SLC35B1 Solute carrier family 35 member B1 in Sus scrofa [A0A286ZS19]

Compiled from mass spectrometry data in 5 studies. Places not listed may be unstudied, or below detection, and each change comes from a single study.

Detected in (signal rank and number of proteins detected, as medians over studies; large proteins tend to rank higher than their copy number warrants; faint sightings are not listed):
anterior pituitary cells | rank 3900 of 6400 (1 study)
pancreas | rank 4000 of 6500 (2 studies, 3800 to 4200)
liver | rank 3800 of 5600 (1 study)
pituitary gland | rank 4300 of 6400 (1 study)